## Phosphodiesterase (PDE5A) in Sus scrofa

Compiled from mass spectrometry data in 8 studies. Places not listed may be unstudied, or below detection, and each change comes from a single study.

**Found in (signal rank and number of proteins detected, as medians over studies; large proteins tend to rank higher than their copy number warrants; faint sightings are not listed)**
- lung lower lobe; #880 of 3200 (1 study)
- lung upper lobe; #880 of 2900 (1 study)
- lung; #1300 of 4600 (1 study)
- blood plasma; #660 of 1000 (1 study)
- lung; #1500 of 4200 (2 studies, 1300 to 1600)
- pituitary gland; #2800 of 6400 (1 study)
- anterior pituitary cells; #3700 of 6400 (1 study)
- pancreatic ductal organoids; #5300 of 8300 (1 study)